argG, Argininosuccinate synthase, Yersinia pestis [Q8ZFV7]

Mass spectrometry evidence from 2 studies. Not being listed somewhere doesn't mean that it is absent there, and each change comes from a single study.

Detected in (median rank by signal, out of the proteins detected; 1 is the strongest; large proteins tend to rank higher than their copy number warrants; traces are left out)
  cultured cells  no. 790 of 1600 (1 study)
  flea proventriculus (Yersinia pestis with Xenopsylla cheopis)  no. 790 of 1300 (1 study)

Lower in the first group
  Yersinia pestis KIM10+ grown in LB broth at 37 °C to mid-exponential phase | hdfR deletion vs wild type, grown at 37 °C | 2.1-fold (n=5)